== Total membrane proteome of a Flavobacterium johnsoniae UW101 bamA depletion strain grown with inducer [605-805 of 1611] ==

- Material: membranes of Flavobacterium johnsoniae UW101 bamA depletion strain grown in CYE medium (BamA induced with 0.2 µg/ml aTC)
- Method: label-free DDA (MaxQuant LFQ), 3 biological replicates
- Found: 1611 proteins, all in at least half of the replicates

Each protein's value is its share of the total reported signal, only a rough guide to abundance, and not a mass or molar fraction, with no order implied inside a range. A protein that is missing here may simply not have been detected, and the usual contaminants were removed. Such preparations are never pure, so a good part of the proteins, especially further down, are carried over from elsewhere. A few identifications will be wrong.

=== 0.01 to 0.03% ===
gene,name
accD,Acetyl-coenzyme A carboxylase carboxyl transferase subunit beta
corA,Magnesium transport protein CorA
fabH,Beta-ketoacyl-[acyl-carrier-protein] synthase III
fcl,GDP-L-fucose synthase
Fjoh_0008,Hypothetical lipoprotein
Fjoh_0036,"Two component transcriptional regulator, LuxR family"
Fjoh_0049,"Transketolase, central region"
Fjoh_0060,Ligand-binding SRPBCC domain-containing protein
Fjoh_0063,Tetracyclin repressor-like C-terminal domain-containing protein
Fjoh_0074,Endonuclease/exonuclease/phosphatase
Fjoh_0093,"Peptidase S41, subfamily S41A unassigned peptidases"
Fjoh_0106,ABC transporter related
Fjoh_0111,Candidate beta-glycosyltransferase Glycosyltransferase family 2 protein
Fjoh_0117,Hypothetical lipoprotein
Fjoh_0161,"Anti-FecI sigma factor, FecR"
Fjoh_0196,"Phage shock protein C, PspC"
Fjoh_0197,Hypothetical lipoprotein
Fjoh_0209,"Peptidase family S54, Rhomboid family protein"
Fjoh_0215,TIGR02453 family protein
Fjoh_0221,Candidate beta-glycosyltransferase Glycosyltransferase family 2
Fjoh_0236,Pseudouridine synthase
Fjoh_0237,"Outer membrane protein assembly factor BamB, contains PQQ-like beta-propeller repeat"
Fjoh_0263,Hypothetical lipoprotein
Fjoh_0278,Uncharacterized protein
Fjoh_0281,ATP-dependent DNA helicase RecQ
Fjoh_0327,Transport permease protein
Fjoh_0341,Candidate alpha-glycosyltransferase Glycosyltransferase family 4
Fjoh_0346,WavE lipopolysaccharide synthesis
Fjoh_0411,Uncharacterized protein
Fjoh_0416,Dipeptidyl-peptidase
Fjoh_0421,Hypoxanthine phosphoribosyltransferase
Fjoh_0457,"Glu/Leu/Phe/Val dehydrogenase, C terminal"
Fjoh_0585,Lipoprotein
Fjoh_0600,Hypothetical lipoprotein
Fjoh_0636,"Peptidase S9, prolyl oligopeptidase active site domain protein"
Fjoh_0710,Cystathionine gamma-lyase
Fjoh_0714,Aldo/keto reductase
Fjoh_0720,BatB-like protein
Fjoh_0745,Nicotinamide phosphoribosyltransferase
Fjoh_0758,"Transcriptional regulator, LysR family"
Fjoh_0762,Glycerol-3-phosphate dehydrogenase
Fjoh_0820,Hypothetical lipoprotein
Fjoh_0821,TonB-dependent receptor
Fjoh_0831,OmpA/MotB domain protein
Fjoh_0843,Magnesium transporter MgtE
Fjoh_0923,Uncharacterized protein
Fjoh_0941,"Transcriptional regulator, AraC family"
Fjoh_0958,Cytochrome c551/c552-like protein
Fjoh_0968,Acyl-(Acyl-carrier-protein) desaturase
Fjoh_0983,T9SS C-terminal target domain-containing protein
Fjoh_0989,1-acyl-sn-glycerol-3-phosphate acyltransferase
Fjoh_1028,Uncharacterized protein
Fjoh_1032,Glycosyl transferase family 2
Fjoh_1045,DUF4254 domain-containing protein
Fjoh_1067,Peptidase subfamily M23B-like protein
Fjoh_1083,Outer membrane protein beta-barrel domain-containing protein
Fjoh_1112,SSS sodium solute transporter superfamily
Fjoh_1126,ribose-phosphate diphosphokinase
Fjoh_1130,Amidophosphoribosyltransferase
Fjoh_1174,DUF2480 family protein
Fjoh_1190,"Peptidase families S8 and S53, subtilisin, kexin, sedolisin"
Fjoh_1266,Outer membrane efflux protein
Fjoh_1267,"Efflux transporter, RND family, MFP subunit"
Fjoh_1360,Peptidase subfamily M20A peptidase dimerisation domain protein
Fjoh_1383,DUF937 domain-containing protein
Fjoh_1419,"Peptidase family S9B, dipeptidylpeptidase IV domain protein"
Fjoh_1443,Uncharacterized protein
Fjoh_1455,Peptidoglycan glycosyltransferase
Fjoh_1476,Carboxypeptidase-like regulatory domain-containing protein
Fjoh_1568,DUF3857 domain-containing protein
Fjoh_1588,TonB-dependent receptor
Fjoh_1670,"Efflux transporter, RND family, MFP subunit"
Fjoh_1672,"Efflux transporter, RND family, MFP subunit"
Fjoh_1677,Type IX secretion system membrane protein PorP/SprF
Fjoh_1688,Outer membrane chaperone Skp (OmpH)
Fjoh_1709,Glyoxalase/bleomycin resistance protein/dioxygenase
Fjoh_1713,GH3 auxin-responsive promoter
Fjoh_1760,Non-specific serine/threonine protein kinase
Fjoh_1771,CarboxypepD_reg-like domain-containing protein
Fjoh_1792,NH(3)-dependent NAD(+) synthetase
Fjoh_1815,GatB/Yqey domain protein
Fjoh_1825,DUF3754 domain-containing protein
Fjoh_1913,Peptidoglycan hydrolase
Fjoh_1930,Amino acid permease-associated region
Fjoh_1961,Amino acid permease-associated region
Fjoh_2108,Thioesterase superfamily protein
Fjoh_2129,D-lactate dehydrogenase (Cytochrome)
Fjoh_2200,ABC transporter related
Fjoh_2223,"(P)ppGpp synthetase I, SpoT/RelA"
Fjoh_2227,DUF58 domain-containing protein
Fjoh_2246,Tetratricopeptide TPR_2 repeat protein
Fjoh_2252,asparagine synthase (glutamine-hydrolyzing)
Fjoh_2282,TonB-dependent siderophore receptor
Fjoh_2287,Uncharacterized protein
Fjoh_2300,Hypothetical lipoprotein
Fjoh_2321,OmpA/MotB domain protein
Fjoh_2425,Alpha-glycosyltransferase-like protein Glycosyltransferase family 4
Fjoh_2429,UvrABC system protein A
Fjoh_2433,Hypothetical lipoprotein
Fjoh_2441,Nicotinate-nucleotide adenylyltransferase
Fjoh_2449,Amidohydrolase
Fjoh_2450,Conserved hypothetical membrane protein
Fjoh_2495,RNA methylase
Fjoh_2513,Candidate alpha-glycosyltransferase Glycosyltransferase family 4
Fjoh_2517,Candidate alpha-glycosyltransferase Glycosyltransferase family 4
Fjoh_2524,"2,3,4,5-tetrahydropyridine-2,6-dicarboxylate N-succinyltransferase"
Fjoh_2539,"4Fe-4S ferredoxin, iron-sulfur binding domain protein"
Fjoh_2555,Nucleoid-associated protein Fjoh_2555
Fjoh_2557,"Pyridoxal-5-phosphate-dependent enzyme, beta subunit"
Fjoh_2592,OstA family protein
Fjoh_2720,Beta sliding clamp
Fjoh_2736,Peptidase M42 family protein
Fjoh_2737,DUF4294 domain-containing protein
Fjoh_2778,DUF2911 domain-containing protein
Fjoh_2797,SnoaL-like domain-containing protein
Fjoh_2840,"Dehydrogenase, E1 component"
Fjoh_2849,"Type III restriction enzyme, res subunit"
Fjoh_2851,NADH:ubiquinone reductase (non-electrogenic)
Fjoh_2889,3-oxoacyl-[acyl-carrier-protein] reductase
Fjoh_2924,DNA 3-5 helicase
Fjoh_2926,Uncharacterized protein
Fjoh_3012,ATP-binding protein
Fjoh_3185,AsmA family protein
Fjoh_3321,3-ketoacyl-CoA thiolase
Fjoh_3344,Heavy metal translocating P-type ATPase
Fjoh_3416,Nitrilase/cyanide hydratase and apolipoprotein N-acyltransferase
Fjoh_3420,Uncharacterized protein
Fjoh_3463,Candidate beta-glycosyltransferase Glycosyltransferase family 2
Fjoh_3473,Metallophosphoesterase
Fjoh_3483,"Two component transcriptional regulator, LytTR family"
Fjoh_3511,Hypothetical lipoprotein
Fjoh_3826,Short-chain dehydrogenase/reductase SDR
Fjoh_3904,Hydrogenase accessory protein HypB
Fjoh_3907,"Nickel-dependent hydrogenase, large subunit"
Fjoh_4034,"Transcriptional regulator, HxlR family"
Fjoh_4039,TonB-dependent siderophore receptor
Fjoh_4057,Hemerythrin HHE cation binding domain protein
Fjoh_4065,"Ribonucleoside-diphosphate reductase, alpha chain"
Fjoh_4094,RagB/SusD domain protein
Fjoh_4131,"Transporter, hydrophobe/amphiphile efflux-1 (HAE1) family"
Fjoh_4143,"AAA ATPase, central domain protein"
Fjoh_4298,"Transcriptional regulator, TetR family"
Fjoh_4324,Uncharacterized protein
Fjoh_4332,DUF6377 domain-containing protein
Fjoh_4501,DUF541 domain-containing protein
Fjoh_4504,Phosphomannomutase
Fjoh_4509,UvrABC system protein A
Fjoh_4531,DNA polymerase III subunit gamma/tau
Fjoh_4532,NAD(P)H dehydrogenase (Quinone)
Fjoh_4534,Ppx/GppA phosphatase
Fjoh_4547,Phosphoribosyltransferase
Fjoh_4585,Cell wall hydrolase/autolysin
Fjoh_4612,acetyl-CoA C-acetyltransferase
Fjoh_4635,Uncharacterized protein
Fjoh_4661,Peptidase family M28
Fjoh_4668,"ABC transporter, transmembrane region"
Fjoh_4756,Acyl-CoA dehydrogenase domain protein
Fjoh_4763,carbonic anhydrase
Fjoh_4782,Acyl-CoA synthetase (AMP-forming)/AMP-acid ligase II-like protein
Fjoh_4803,Hypothetical lipoprotein
Fjoh_4875,Uncharacterized protein
Fjoh_4902,Outer membrane efflux protein
Fjoh_4928,Metal dependent phosphohydrolase
Fjoh_4967,Hypothetical lipoprotein
Fjoh_4994,Undecaprenyl-phosphate galactose phosphotransferase
Fjoh_5015,Adenylosuccinate lyase
Fjoh_5038,Uncharacterized protein
Fjoh_5049,ABC transporter related
Fjoh_5053,ABC transport system permease protein
fmt,Methionyl-tRNA formyltransferase
frr,Ribosome-recycling factor
fumC,Fumarate hydratase class II
glyA,Serine hydroxymethyltransferase
gpmI,"2,3-bisphosphoglycerate-independent phosphoglycerate mutase"
groES,Co-chaperonin GroES
gyrA,DNA gyrase subunit A
ilvC,Ketol-acid reductoisomerase (NADP(+))
mdh,Malate dehydrogenase
menG,Demethylmenaquinone methyltransferase
mfd,Transcription-repair-coupling factor
mscL,Large-conductance mechanosensitive channel
obg,GTPase Obg
pckA,Phosphoenolpyruvate carboxykinase (ATP)
ppa,Inorganic pyrophosphatase
purA,Adenylosuccinate synthetase
purH,Bifunctional purine biosynthesis protein PurH
purL,Phosphoribosylformylglycinamidine synthase
pyrB,Aspartate carbamoyltransferase catalytic subunit
pyrE,Orotate phosphoribosyltransferase
pyrG,CTP synthase
pyrH,Uridylate kinase
rnr,Ribonuclease R
rplW,Large ribosomal subunit protein uL23
rsmH,Ribosomal RNA small subunit methyltransferase H
ruvB,Holliday junction branch migration complex subunit RuvB
sprC,SprC
tatC,Sec-independent protein translocase protein TatC
trhO,tRNA uridine(34) hydroxylase
tyrS,Tyrosine--tRNA ligase
uvrC,UvrABC system protein C
xylA,Xylose isomerase